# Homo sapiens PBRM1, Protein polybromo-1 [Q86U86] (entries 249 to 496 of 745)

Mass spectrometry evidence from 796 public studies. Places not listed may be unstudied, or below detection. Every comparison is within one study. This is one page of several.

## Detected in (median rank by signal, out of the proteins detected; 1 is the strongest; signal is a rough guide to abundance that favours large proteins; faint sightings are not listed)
- H9 embryonic stem cells | #1800 of 4600 (1 study)
- HD-MB03 cells | #1800 of 4300 (2 studies, 740 to 2900)
- BT-549 cells | #2300 of 7000 (3 studies, 2000 to 2500)
- OVCAR-3 cells | #2600 of 8700 (2 studies, 1800 to 3300)
- GSC456 glioblastoma stem cells | #2300 of 7000 (1 study)
- JHOC-5 cells | #2300 of 6900 (2 studies, 1500 to 3100)
- diffuse intrinsic pontine glioma cells | #1400 of 2600 (1 study)
- ovarian tumor | #2400 of 7300 (3 studies, 1900 to 4100)
- nasal mucosa | #1800 of 4000 (1 study)
- cortical plate | #1400 of 2600 (1 study)
- neuroblastoma cells | #1700 of 3800 (1 study)
- ERα-CALUX cells | #1900 of 4700 (1 study)
- T-REx-293 cells | #2400 of 7100 (2 studies, 2000 to 2700)
- iPSC-derived myoblasts | #2100 of 5700 (1 study)
- A549-ACE2 cells (Homo sapiens with Severe acute respiratory syndrome coronavirus 2) | #2100 of 5700 (2 studies, 1900 to 2300)
- 22Rv1 cells | #2000 of 5200 (7 studies, 620 to 3400)
- vertebra bone marrow | #2100 of 5400 (1 study)
- naive pluripotent stem cells | #1800 of 4300 (1 study)
- HEK293T cells | #2100 of 5700 (34 studies, middle half 1500 to 2600)
- OVCAR-8 cells | #2300 of 6300 (2 studies, 1500 to 3000)
- BE(2)-C cells | #2100 of 5400 (2 studies, 1100 to 3100)
- KURAMOCHI cells | #2000 of 5100 (1 study)
- A673 cells | #2200 of 5900 (2 studies)
- thymus | #1600 of 3100 (1 study)
- Kasumi-1 cells | #1900 of 4500 (3 studies, 1600 to 1900)
- low-density neutrophils | #1600 of 3200 (1 study)
- lung | #2800 of 9800 (2 studies, 2700 to 3000)
- SW1463 cells | #2700 of 8600 (1 study)
- SaOS-2 cells | #2100 of 5400 (2 studies, 1800 to 2500)
- kidney organoids | #1800 of 3800 (2 studies, 1600 to 2000)
- PEO1 cells | #2300 of 6300 (1 study)
- HFFF-TERT fibroblasts (Homo sapiens with Vaccinia virus) | #2400 of 6900 (2 studies, 1100 to 3700)
- MO3.13 cells | #1400 of 2400 (2 studies, 820 to 2100)
- brainstem organoids | #1600 of 3000 (1 study)
- astrocytes (Homo sapiens with Human immunodeficiency virus 1 with Severe acute respiratory syndrome coronavirus 2) | #2200 of 5600 (1 study)
- PSN1 cells | #2800 of 8900 (1 study)
- SK-N-BE(2) cells | #2400 of 6600 (2 studies, 1200 to 3600)
- HFFF-TERT fibroblasts | #2500 of 6900 (2 studies, 1100 to 3800)
- luminal progenitor cells | #2300 of 5800 (1 study)
- SW480 and SW620 cells | #1800 of 3700 (1 study)
- lymphoma cell lines | #2900 of 9100 (1 study)
- proximal tubular epithelial cells | #2400 of 6400 (1 study)
- pluripotent stem cells | #2300 of 5600 (1 study)
- U251 cells | #2500 of 6600 (2 studies, 1600 to 3300)
- intermediate monocytes | #1900 of 4100 (1 study)
- QBI-293 cells | #2500 of 7000 (1 study)
- MCF10A cells | #2600 of 7200 (5 studies, 720 to 3500)
- colon organoids | #2600 of 7500 (1 study)
- SUP-T1 cells | #1700 of 3100 (1 study)
- SF188 cells | #1600 of 2800 (1 study)
- skin-derived mast cells | #2000 of 4100 (1 study)
- LP-1 cells | #2800 of 8100 (1 study)
- Calu-3 cells | #2600 of 7400 (2 studies, 1500 to 3700)
- Ewing sarcoma cells | #2600 of 7300 (1 study)
- U-87 MG cells | #2700 of 7900 (2 studies, 2600 to 2800)
- AML blasts | #2300 of 5800 (2 studies, 1400 to 3300)
- UT-7 cells | #2400 of 5900 (1 study)
- MDA-MB-231 cells | #2300 of 5700 (21 studies, middle half 1900 to 2800)
- neutrophils | #1700 of 2900 (4 studies, 1500 to 2000)
- AML cells | #2300 of 5700 (3 studies, 670 to 2600)
- pancreatic cancer cells | #2500 of 6300 (3 studies, 1400 to 3800)
- HAP1 cells | #2600 of 7100 (11 studies, middle half 1100 to 2900)
- synovial membrane | #2600 of 7000 (1 study)
- Huh7 cells | #2700 of 7500 (8 studies, middle half 1200 to 3300)
- pleura | #2300 of 5500 (1 study)
- AsPC-1 cells | #2300 of 5300 (2 studies, 2200 to 2400)
- astrocytes | #2400 of 5600 (1 study)
- HCT116 cells | #2500 of 6300 (21 studies, middle half 2100 to 3200)
- blood neutrophils | #2100 of 4300 (5 studies, 1900 to 2900)
- SKM-1 cells | #2500 of 6000 (1 study)
- low-grade serous ovarian carcinoma cell lines | #2300 of 5500 (1 study)
- brain organoids (Homo sapiens with Oropouche virus) | #2300 of 5200 (1 study)
- RPE1 cells | #2200 of 4600 (3 studies, 2000 to 3100)
- SKOV3-IP1 cells | #2500 of 6300 (1 study)
- neural stem cell spheroids | #1600 of 2600 (1 study)
- pancreatic tumor | #2900 of 8200 (2 studies, 2800 to 3000)
- cortical organoids | #2200 of 4900 (3 studies, 1600 to 2500)
- breast tumor | #2200 of 4700 (2 studies)
- leukemic stem/progenitor cells | #2800 of 7800 (1 study)
- mobilized peripheral blood CD34+ cells | #2900 of 8300 (1 study)
- SK-OV-3 cells | #2200 of 4900 (1 study)
- MD55A3 cells | #2800 of 7700 (1 study)
- OE33 cells | #2200 of 4600 (2 studies, 2100 to 2300)
- astrocytes (Homo sapiens with Severe acute respiratory syndrome coronavirus 2) | #2400 of 5600 (1 study)
- skeletal muscle fibers | #1800 of 3200 (1 study)
- Flp-In 293 cells | #2800 of 7700 (1 study)
- VM-Cub-1 cells | #1600 of 2400 (1 study)
- pericytes | #2600 of 6500 (1 study)
- UPMD2 cells | #1800 of 3200 (1 study)
- activated CD4+ T cells | #1900 of 3400 (1 study)
- HMC3 cells | #3000 of 8100 (2 studies, 1600 to 4300)
- pelvis | #2400 of 5400 (1 study)
- BxPC-3 cells | #1900 of 3400 (2 studies)
- iPSC-derived cortical neurons | #2500 of 5500 (2 studies, 2000 to 2900)
- MelJuso cells | #2000 of 3400 (1 study)
- K562 cells | #2800 of 6900 (17 studies, middle half 2300 to 3400)
- tumor pericytes | #2500 of 5600 (1 study)
- CD4+ CAR-T cells | #2400 of 5100 (1 study)
- RD cells (Homo sapiens with Enterovirus A71) | #1700 of 2600 (1 study)
- CD3+ T cells | #1900 of 3100 (1 study)
- iPSC-derived cardiomyocyte differentiation culture | #2300 of 4400 (1 study)
- esophagus | #2600 of 5800 (3 studies, 2000 to 2700)
- A549 cells (Homo sapiens with Influenza A virus) | #3200 of 8600 (3 studies, 1500 to 4000)
- induced regulatory T cells | #2000 of 3500 (1 study)
- conventional CD4+ T cells | #1900 of 3000 (1 study)
- HEK293 Flp-In cells | #3200 of 8400 (1 study)
- iPSC-derived astrocytes | #2900 of 6800 (4 studies, 1800 to 3900)
- pericytes (Homo sapiens with Severe acute respiratory syndrome coronavirus 2) | #2800 of 6500 (1 study)
- HepG2 cells | #3000 of 7400 (14 studies, middle half 2600 to 3400)
- T cells | #2500 of 5100 (3 studies, 1900 to 2800)
- pericytes (Homo sapiens with Human immunodeficiency virus 1 with Severe acute respiratory syndrome coronavirus 2) | #2800 of 6500 (1 study)
- lung tumor | #2900 of 6800 (2 studies, 1600 to 4200)
- skin mast cells | #1900 of 2900 (1 study)
- vertebra | #2700 of 5700 (1 study)
- OKF6/TERT1 cells | #2300 of 4100 (1 study)
- BeWo b30 cells | #2300 of 4000 (1 study)
- A549 cells (Homo sapiens with Human adenovirus C serotype 5) | #2700 of 5600 (1 study)
- WM239A cells | #3000 of 7200 (1 study)
- MNT-1 cells | #2700 of 5800 (2 studies, 2300 to 3100)
- dermal fibroblasts | #2900 of 6400 (3 studies, 2900 to 3700)
- skeletal muscle | #2600 of 5100 (1 study)
- kidney tubulointerstitium | #3000 of 6800 (1 study)
- A375R cells | #2700 of 5600 (1 study)
- Ramos cells | #2700 of 5500 (4 studies, 2200 to 4200)
- A549-hACE2 cells | #3000 of 6700 (1 study)
- A549-hACE2 cells (Homo sapiens with Severe acute respiratory syndrome coronavirus 2) | #3000 of 6700 (1 study)
- dermal microvascular endothelial cells | #3000 of 6700 (2 studies, 2500 to 3400)
- GAMG cells | #3100 of 7000 (2 studies, 1900 to 4200)
- RPTEC/TERT1 cells | #2300 of 4000 (1 study)
- skin fibroblasts | #2300 of 3900 (2 studies, 2100 to 2600)
- aortic smooth muscle cells | #2700 of 5300 (1 study)
- OECM-1 cells | #3100 of 6700 (1 study)
- Huh1 cells | #2900 of 5900 (2 studies, 1800 to 3900)
- AMO-1 cells | #2400 of 3900 (2 studies, 1700 to 3000)
- skull bone marrow | #2500 of 4300 (1 study)
- KM12SM cells | #3100 of 6700 (1 study)
- regulatory T cells | #2100 of 3100 (1 study)
- skull | #2500 of 4200 (2 studies, 1900 to 3000)
- KM12C cells | #3100 of 6800 (1 study)
- adrenal gland | #3200 of 6900 (2 studies, 1200 to 5100)
- colorectal tumor | #3400 of 8000 (2 studies, 2100 to 4700)
- glioblastoma cells | #3100 of 6800 (4 studies, 620 to 5700)
- hepatocytes | #2700 of 5100 (1 study)
- OMM2.5 cells | #2200 of 3400 (1 study)
- granulosa cells | #2800 of 5200 (2 studies, 1800 to 3700)
- SeAx cells | #2300 of 3500 (1 study)
- H460 cells | #3100 of 6500 (1 study)
- hepatic progenitor cells | #2200 of 3400 (1 study)
- brain | #3100 of 6300 (1 study)
- soleus muscle | #3000 of 5800 (1 study)
- 451Lu cells | #2500 of 4000 (1 study)
- melanoma | #3400 of 7400 (2 studies, 2900 to 3800)
- A549 cells | #3300 of 7300 (17 studies, middle half 3000 to 4100)
- THP-1 macrophages | #3100 of 6300 (2 studies, 2500 to 3800)
- AGS cells | #3100 of 6400 (2 studies, 2800 to 3500)
- teratoma | #2300 of 3400 (1 study)
- heart left ventricle | #2900 of 5500 (3 studies, 1600 to 4600)
- PC-3 cells | #3200 of 6600 (8 studies, middle half 2800 to 4000)
- MFM223 and MDA-MB-231 cells | #3300 of 6900 (1 study)
- pancreas | #2900 of 5400 (2 studies, 2500 to 3400)
- monocyte-derived macrophages | #3200 of 6200 (2 studies, 2900 to 3400)
- CaOV3 cells | #2900 of 5000 (1 study)
- stem cell-derived islets | #2800 of 4700 (1 study)
- A1847 cells | #2700 of 4400 (1 study)
- cardiac organoids | #3000 of 5200 (2 studies, 2500 to 3500)
- 1BR3-hTERT cells | #3600 of 7400 (1 study)
- enteroids | #3300 of 6300 (1 study)
- urothelial tumoroids | #2600 of 3800 (1 study)
- AC16 cells | #3300 of 6500 (2 studies, 3200 to 3500)
- HMy2.C1R cells | #3700 of 7700 (1 study)
- MIA PaCa-2 cells | #3300 of 6100 (7 studies, 1600 to 4100)
- HK-2 cells (Homo sapiens with Severe acute respiratory syndrome coronavirus 2) | #2800 of 4300 (1 study)
- LS174T cells | #3200 of 6000 (1 study)
- UM-UC-3 cells | #3000 of 5200 (1 study)
- A549 cells (Homo sapiens with Influenza B virus) | #3100 of 5300 (1 study)
- prostate cancer organoids | #3500 of 7100 (1 study)
- BJ-5ta cells | #3400 of 6400 (1 study)
- trophoblast stem cells | #2800 of 4400 (1 study)
- patient-derived glioblastoma cells | #2700 of 4100 (1 study)
- HUVEC-CS cells | #3300 of 5900 (1 study)
- HFF-1 cells | #3700 of 7200 (2 studies, 3200 to 4100)
- colon | #2900 of 4400 (4 studies, 2400 to 3500)
- macrophages | #2700 of 3900 (1 study)
- HUVEC | #4000 of 8500 (3 studies, 4000 to 4200)
- AC16 cells (Homo sapiens with Severe acute respiratory syndrome coronavirus 2) | #2900 of 4400 (1 study)
- HPAF-II cells | #3100 of 4900 (1 study)
- Huh7 xenograft tumor (Homo sapiens with Mus musculus) | #2900 of 4400 (1 study)
- iPSC-derived midbrain dopaminergic neurons | #3600 of 6800 (2 studies, 3000 to 4200)
- pancreatic neuroendocrine neoplasm | #3700 of 7000 (1 study)
- brain microvascular endothelial cells | #3200 of 5300 (3 studies, 3000 to 3700)
- LM3 cells | #3200 of 5300 (1 study)
- cerebral cortex | #3400 of 5500 (1 study)
- HPNE cells | #3200 of 4900 (1 study)
- induced hepatocytes | #3500 of 5900 (1 study)
- kidney cortex | #3600 of 6200 (1 study)
- head and neck squamous cell carcinoma tumor | #4400 of 9200 (1 study)
- DKFZ-BT66 cells | #3500 of 5700 (1 study)
- HEL cells | #3400 of 5500 (1 study)
- HCT-15 cells | #3400 of 5400 (1 study)
- MEG-01 cells | #4000 of 7300 (2 studies, 3200 to 4800)
- N/TERT keratinocytes | #3200 of 4700 (1 study)
- liver sinusoidal endothelial cells | #3900 of 6800 (1 study)
- colon goblet cells | #3900 of 6800 (1 study)
- organotypic epidermis | #3900 of 6700 (1 study)
- OV81.2 cells | #4000 of 7200 (1 study)
- SK-N-BE(2)-C cells | #3300 of 4700 (1 study)
- transplanted colon organoids | #3300 of 4700 (1 study)
- LPS141 cells | #3900 of 6600 (1 study)
- aortic endothelial cells | #4500 of 8600 (1 study)
- brain endothelial cells | #4400 of 8500 (1 study)
- metastatic pancreatic ductal adenocarcinoma tumor | #4000 of 7000 (1 study)
- articular chondrocytes | #4100 of 7200 (1 study)
- prefrontal cortex | #4500 of 8500 (1 study)
- HFF-1 cells (Homo sapiens with Human betaherpesvirus 5) | #3500 of 5100 (1 study)
- A549 cells (Homo sapiens with Simian adenovirus Y25 with Severe acute respiratory syndrome coronavirus 2) | #3900 of 6400 (1 study)
- kidney | #4100 of 6400 (1 study)
- iPSC-derived endothelial cells | #4200 of 6700 (1 study)
- mammary xenograft tumor (Homo sapiens with Mus musculus) | #4600 of 8100 (1 study)
- EGI-1 cells | #3900 of 5800 (1 study)
- choroid plexus organoids | #4100 of 6300 (1 study)
- white matter | #4300 of 6900 (1 study)
- SK-MEL-2 cells | #4200 of 6600 (1 study)
- NCI-H292 cells | #4000 of 6000 (1 study)
- lung endothelial cells | #4800 of 8500 (1 study)
- kidney endothelial cells | #4800 of 8500 (1 study)
- cholangiocytes | #4600 of 7500 (1 study)
- pancreatic islets | #4400 of 6900 (1 study)
- liver spheroids | #4100 of 5900 (1 study)
- cultured adipocytes | #4100 of 6000 (1 study)
- exocrine pancreas | #4400 of 6700 (1 study)
- liver endothelial cells | #5000 of 8400 (1 study)
- endothelial colony forming cells | #5000 of 8300 (1 study)
- placenta barrier model | #4600 of 7000 (1 study)
- cardiac endothelial cells | #5100 of 8400 (1 study)
- skin organoid epidermis | #4700 of 7100 (1 study)
- NCI-H1568 cells | #4800 of 7200 (1 study)
- blood outgrowth endothelial cells | #5200 of 8300 (1 study)
- iPSC-derived macrophages | #5600 of 9100 (1 study)

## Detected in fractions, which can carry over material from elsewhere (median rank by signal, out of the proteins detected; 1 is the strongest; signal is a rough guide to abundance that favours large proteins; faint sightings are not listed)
- Huh7 cells, nucleus | #100 of 4200 (1 study)
- coronary artery endothelial cells, nucleus | #75 of 1200 (1 study)
- RPE1 cells, chromatin | #160 of 4600 (1 study)
- HEK293 cells, chromatin | #220 of 4500 (1 study)
- fibroblasts, nucleus (Homo sapiens with Murine respirovirus) | #300 of 6600 (1 study)
- fibroblasts, nucleus | #320 of 6600 (1 study)
- REH cells, nucleus | #200 of 1400 (1 study)
- HEK293T cells, microsomes | #510 of 6400 (1 study)
- HL-60 cells, nucleus | #240 of 1300 (1 study)
- KBM-7 cells, chromatin | #390 of 3200 (1 study)